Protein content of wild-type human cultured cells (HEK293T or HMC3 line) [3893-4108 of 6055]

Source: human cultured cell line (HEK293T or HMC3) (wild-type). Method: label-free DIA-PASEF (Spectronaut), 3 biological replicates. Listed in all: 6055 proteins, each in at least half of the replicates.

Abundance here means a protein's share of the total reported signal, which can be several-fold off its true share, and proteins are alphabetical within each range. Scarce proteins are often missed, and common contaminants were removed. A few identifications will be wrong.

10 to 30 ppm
gene	protein_id	description
AAK1	A0A096LP25	AP2 associated kinase 1
ABCB10	Q9NRK6	ATP-binding cassette sub-family B member 10, mitochondrial
ABCC1	P33527	Multidrug resistance-associated protein 1
ACSL1	P33121	Long-chain-fatty-acid--CoA ligase 1
ACTR5	Q9H9F9	Actin-related protein 5
ADAM10	O14672	Disintegrin and metalloproteinase domain-containing protein 10
ALG2	Q9H553	Alpha-1,3/1,6-mannosyltransferase ALG2
AMZ2	Q86W34	Archaemetzincin-2
ANAPC10	Q9UM13	Anaphase-promoting complex subunit 10
ANK3	Q12955	Ankyrin-3
ANKRD52	Q8NB46	Serine/threonine-protein phosphatase 6 regulatory ankyrin repeat subunit C
ANKRD54	Q6NXT1	Ankyrin repeat domain-containing protein 54
ANXA7	P20073	Annexin A7
AP1S1	P61966	AP-1 complex subunit sigma-1A
ARFGAP3	Q9NP61	ADP-ribosylation factor GTPase-activating protein 3
ARFGEF1	Q9Y6D6	Brefeldin A-inhibited guanine nucleotide-exchange protein 1
ARL6	Q9H0F7	ADP-ribosylation factor-like protein 6
ATAD2B	Q9ULI0	ATPase family AAA domain-containing protein 2B
ATF7IP	Q6VMQ6	Activating transcription factor 7-interacting protein 1
ATG2A	Q2TAZ0	Autophagy-related protein 2 homolog A
ATL3	Q6DD88	Atlastin-3
ATRX	P46100	Transcriptional regulator ATRX
B7Z2P6	B7Z2P6	Peroxisomal biogenesis factor 19
BAG5	Q9UL15	BAG family molecular chaperone regulator 5
BBX	Q8WY36	HMG box transcription factor BBX
BCAS3	Q9H6U6	BCAS3 microtubule associated cell migration factor
BCKDHA	P12694	2-oxoisovalerate dehydrogenase subunit alpha, mitochondrial
BCKDHB	P21953	2-oxoisovalerate dehydrogenase subunit beta, mitochondrial
BLOC1S1	P78537	Biogenesis of lysosome-related organelles complex 1 subunit 1
BOD1L1	Q8NFC6	Biorientation of chromosomes in cell division protein 1-like 1
BRI3BP	Q8WY22	BRI3-binding protein
C1orf198	Q9H425	Uncharacterized protein C1orf198
CC2D1B	Q5T0F9	Coiled-coil and C2 domain-containing protein 1B
CCDC82	Q8N4S0	Coiled-coil domain-containing protein 82
CDC25C	P30307	M-phase inducer phosphatase 3
CDYL	Q9Y232	Chromodomain Y-like protein
CENPB	P07199	Major centromere autoantigen B
CEP97	Q8IW35	Centrosomal protein of 97 kDa
CLP1	Q92989	Polyribonucleotide 5'-hydroxyl-kinase Clp1
CLSPN	Q9HAW4	Claspin
CNNM3	Q8NE01	Metal transporter CNNM3
CNOT4	O95628	CCR4-NOT transcription complex subunit 4
CNPY3	Q9BT09	Protein canopy homolog 3
COX11	Q9Y6N1	Cytochrome c oxidase assembly protein COX11, mitochondrial
CRTC2	Q53ET0	CREB-regulated transcription coactivator 2
CTCF	P49711	Transcriptional repressor CTCF
CTU1	Q7Z7A3	Cytoplasmic tRNA 2-thiolation protein 1
CUEDC2	Q9H467	CUE domain-containing protein 2
DCP2	Q8IU60	m7GpppN-mRNA hydrolase
DDX28	Q9NUL7	Probable ATP-dependent RNA helicase DDX28
DENND4C	Q5VZ89	DENN domain-containing protein 4C
DERL1	Q9BUN8	Derlin-1
DHX33	Q9H6R0	ATP-dependent RNA helicase DHX33
DNAJC19	Q96DA6	Mitochondrial import inner membrane translocase subunit TIM14
DUS1L	Q6P1R4	tRNA-dihydrouridine(16/17) synthase [NAD(P)(+)]-like
E7ERS3	E7ERS3	cDNA FLJ61387, highly similar to Homo sapiens conserved nuclear protein NHN1 (NHN1), mRNA
EAPP	Q56P03	E2F-associated phosphoprotein
ECSIT	Q9BQ95	Evolutionarily conserved signaling intermediate in Toll pathway, mitochondrial
EFNB1	P98172	Ephrin-B1
EHD3	Q9NZN3	EH domain-containing protein 3
ENGASE	Q8NFI3	Cytosolic endo-beta-N-acetylglucosaminidase
EPPK1	P58107	Epiplakin
FBXO21	Q4G104	FBXO21 protein
FBXO3	Q9UK99	F-box only protein 3
FIBP	O43427	Acidic fibroblast growth factor intracellular-binding protein
FKBP15	Q5T1M5	FK506-binding protein 15
FKBP7	Q9Y680	Peptidyl-prolyl cis-trans isomerase FKBP7
FNBP1	Q96RU3	Formin-binding protein 1
FNBP4	Q8N3X1	Formin-binding protein 4
FTH1	P02794	Ferritin heavy chain
FTSJ1	A0A0S2Z5C9	Putative tRNA (cytidine(32)/guanosine(34)-2'-O)-methyltransferase
GGA3	Q9NZ52	ADP-ribosylation factor-binding protein GGA3
GJA1	P17302	Gap junction alpha-1 protein
GLDC	P23378	Glycine dehydrogenase (decarboxylating), mitochondrial
GNAQ	P50148	Guanine nucleotide-binding protein G(q) subunit alpha
GNG5	P63218	Guanine nucleotide-binding protein G(I)/G(S)/G(O) subunit gamma-5
GOLGA5	Q8TBA6	Golgin subfamily A member 5
GSTCD	Q8NEC7	Glutathione S-transferase C-terminal domain-containing protein
H1-0	P07305	Histone H1.0
HAUS3	Q68CZ6	HAUS augmin-like complex subunit 3
HERC2	O95714	E3 ubiquitin-protein ligase HERC2
HOXB6	P17509	Homeobox protein Hox-B6
ICE2	Q659A1	Little elongation complex subunit 2
IFT56	A0AVF1	Intraflagellar transport protein 56
INF2	Q27J81	Inverted formin-2
INTS1	Q8N201	Integrator complex subunit 1
INTS4	Q96HW7	Integrator complex subunit 4
IQGAP3	Q86VI3	Ras GTPase-activating-like protein IQGAP3
JUN	P05412	Transcription factor Jun
KCTD3	Q9Y597	BTB/POZ domain-containing protein KCTD3
KDM6A	O15550	Lysine-specific demethylase 6A
KIAA1033	B7ZKT9	KIAA1033 protein
KIAA1143	Q96AT1	Uncharacterized protein KIAA1143
KIDINS220	Q9ULH0	Kinase D-interacting substrate of 220 kDa
KIF1B	Q4R9M9	Kinesin family member 1B
KIF23	Q02241	Kinesin-like protein KIF23
KLC4	Q9NSK0	Kinesin light chain 4
L2HGDH	Q9H9P8	L-2-hydroxyglutarate dehydrogenase, mitochondrial
LIN9	Q5TKA1	Protein lin-9 homolog
MAGOH	P61326	Protein mago nashi homolog
MARCHF5	Q9NX47	E3 ubiquitin-protein ligase MARCHF5
MED11	Q9P086	Mediator of RNA polymerase II transcription subunit 11
MED18	Q9BUE0	Mediator of RNA polymerase II transcription subunit 18
MED27	Q6P2C8	Mediator of RNA polymerase II transcription subunit 27
MIEF1	Q9NQG6	Mitochondrial dynamics protein MIEF1
MINPP1	Q9UNW1	Multiple inositol polyphosphate phosphatase 1
MIOS	Q9NXC5	GATOR2 complex protein MIOS
MIS12	Q9H081	Protein MIS12 homolog
MKKS	Q9HB66	Alternative protein MKKS
MOXD1	Q6UVY6	DBH-like monooxygenase protein 1
MRPL14	Q6P1L8	Large ribosomal subunit protein uL14m
MRPS11	P82912	Small ribosomal subunit protein uS11m
MTA3	Q9BTC8	Metastasis-associated protein MTA3
MTHFS	P49914	5-formyltetrahydrofolate cyclo-ligase
MTIF2	P46199	Translation initiation factor IF-2, mitochondrial
MTMR3	Q13615	Phosphatidylinositol-3,5-bisphosphate 3-phosphatase MTMR3
MTPAP	Q9NVV4	Poly(A) RNA polymerase, mitochondrial
NAV1	Q8NEY1	Neuron navigator 1
ND5	A0A023I7N8	NADH-ubiquinone oxidoreductase chain 5
NDUFA12	Q9UI09	NADH dehydrogenase [ubiquinone] 1 alpha subcomplex subunit 12
NEK7	Q8TDX7	Serine/threonine-protein kinase Nek7
NFATC2IP	Q8NCF5	NFATC2-interacting protein
NFIC	P08651	Nuclear factor 1 C-type
NRAS	P01111	GTPase NRas
NSMCE1	Q8WV22	Non-structural maintenance of chromosomes element 1 homolog
NUSAP1	Q9BXS6	Nucleolar and spindle-associated protein 1
ORMDL2/ORMDL1	Q53FV1	ORM1-like protein 2
OSBPL3	Q9H4L5	Oxysterol-binding protein-related protein 3
OTUD3	Q5T2D3	OTU domain-containing protein 3
PATJ	Q8NI35	InaD-like protein
PATL1	Q86TB9	Protein PAT1 homolog 1
PBX1	P40424	Pre-B-cell leukemia transcription factor 1
PCCB	P05166	Propionyl-CoA carboxylase beta chain, mitochondrial
PDHX	O00330	Pyruvate dehydrogenase protein X component, mitochondrial
PEX3	P56589	Peroxisomal biogenesis factor 3
PFKFB2	O60825	6-phosphofructo-2-kinase/fructose-2,6-bisphosphatase 2
PHAF1	Q9BSU1	Phagosome assembly factor 1
PHF14	O94880	PHD finger protein 14
PISD	Q9UG56	Phosphatidylserine decarboxylase proenzyme, mitochondrial
PNKD	Q8N490	Probable thioesterase PNKD
POLR2L	P62875	DNA-directed RNA polymerases I, II, and III subunit RPABC5
PPHLN1	Q8NEY8	Periphilin-1
PPIC	P45877	Peptidyl-prolyl cis-trans isomerase C
PRKACA	P17612	cAMP-dependent protein kinase catalytic subunit alpha
PTGES2	Q9H7Z7	Prostaglandin E synthase 2
PTPN13	Q12923	Tyrosine-protein phosphatase non-receptor type 13
PUS7L	Q9H0K6	Pseudouridylate synthase PUS7L
Q59ET7	Q59ET7	thioredoxin-disulfide reductase
RAB29	O14966	Ras-related protein Rab-7L1
RABGAP1	Q9Y3P9	Rab GTPase-activating protein 1
RDH14	Q9HBH5	Retinol dehydrogenase 14
REL	Q04864	Proto-oncogene c-Rel
RIOK2	Q9BVS4	Serine/threonine-protein kinase RIO2
RMC1	Q96DM3	Regulator of MON1-CCZ1 complex
RNF113A	O15541	E3 ubiquitin-protein ligase RNF113A
RNF14	Q9UBS8	E3 ubiquitin-protein ligase RNF14
RNF220	Q5VTB9	E3 ubiquitin-protein ligase RNF220
RNF5	Q99942	E3 ubiquitin-protein ligase RNF5
RPUSD2	Q8IZ73	Pseudouridylate synthase RPUSD2
RSBN1	A0A087WWP8	Round spermatid basic protein 1
SARM1	Q6SZW1	NAD(+) hydrolase SARM1
SCFD2	Q8WU76	Sec1 family domain-containing protein 2
SCRN2	Q96FV2	Secernin-2
SERPINB1	P30740	Leukocyte elastase inhibitor
SFSWAP	Q12872	Splicing factor, suppressor of white-apricot homolog
SHQ1	Q6PI26	Protein SHQ1 homolog
SLC27A3	Q5K4L6	Long-chain fatty acid transport protein 3
SLC30A1	Q9Y6M5	Proton-coupled zinc antiporter SLC30A1
SLC30A7	Q8NEW0	Zinc transporter 7
SLC5A6	Q9Y289	Sodium-dependent multivitamin transporter
SLC6A15	Q9H2J7	Sodium-dependent neutral amino acid transporter B(0)AT2
SLC7A6OS	Q96CW6	Probable RNA polymerase II nuclear localization protein SLC7A6OS
SLMAP	Q14BN4	Sarcolemmal membrane-associated protein
SNCA	P37840	Alpha-synuclein
SNIP1	Q8TAD8	Smad nuclear-interacting protein 1
SNRNP27	Q8WVK2	U4/U6.U5 small nuclear ribonucleoprotein 27 kDa protein
SPECC1L	Q69YQ0	Cytospin-A
SRC	P12931	Proto-oncogene tyrosine-protein kinase Src
SSBP3	Q9BWW4	Single-stranded DNA-binding protein 3
STEAP3	Q658P3	Metalloreductase STEAP3
SZRD1	Q7Z422	SUZ RNA-binding domain-containing
TAF2	Q6P1X5	Transcription initiation factor TFIID subunit 2
TARS3	A2RTX5	Threonine--tRNA ligase 2, cytoplasmic
TDP1	Q9NUW8	Tyrosyl-DNA phosphodiesterase 1
TDRKH	Q9Y2W6	Tudor and KH domain-containing protein
TERF2	Q15554	Telomeric repeat-binding factor 2
TFAP4	Q01664	Transcription factor AP-4
TIMM21	Q9BVV7	Mitochondrial import inner membrane translocase subunit Tim21
TOR3A	Q9H497	Torsin-3A
TP53I11	E9PPM1	Tumor protein p53-inducible protein 11
TRAPPC12	Q8WVT3	Trafficking protein particle complex subunit 12
TRPC4AP	Q8TEL6	Short transient receptor potential channel 4-associated protein
TTC19	Q6DKK2	Tetratricopeptide repeat protein 19, mitochondrial
TTI1	O43156	TELO2-interacting protein 1 homolog
TUBB3	Q13509	Tubulin beta-3 chain
TUSC2	O75896	Tumor suppressor candidate 2
UNG	P13051	Uracil-DNA glycosylase
URI1	O94763	Unconventional prefoldin RPB5 interactor 1
USP13	Q92995	Ubiquitin carboxyl-terminal hydrolase 13
USP16	Q9Y5T5	Ubiquitin carboxyl-terminal hydrolase 16
USP28	Q96RU2	Ubiquitin carboxyl-terminal hydrolase 28
VAV2	P52735	Guanine nucleotide exchange factor VAV2
VPS33B	Q9H267	Vacuolar protein sorting-associated protein 33B
VPS52	Q8N1B4	Vacuolar protein sorting-associated protein 52 homolog
WASL	O00401	Actin nucleation-promoting factor WASL
WDFY1	Q8IWB7	WD repeat and FYVE domain-containing protein 1
XPC	Q01831	DNA repair protein complementing XP-C cells
YBEY	P58557	Endoribonuclease YbeY
ZC3H13	Q5T200	Zinc finger CCCH domain-containing protein 13
ZCCHC17	Q9NP64	Zinc finger CCHC domain-containing protein 17
ZFAND6	Q6FIF0	AN1-type zinc finger protein 6
ZFYVE16	A0A024RAL3	Zinc finger FYVE domain-containing protein
ZHX2	Q9Y6X8	Zinc fingers and homeoboxes protein 2
ZIC2	O95409	Zinc finger protein ZIC 2
ZNF24	A0A024RC47	Zinc finger protein 24 (KOX 17), isoform CRA_b
ZZEF1	O43149	Zinc finger ZZ-type and EF-hand domain-containing protein 1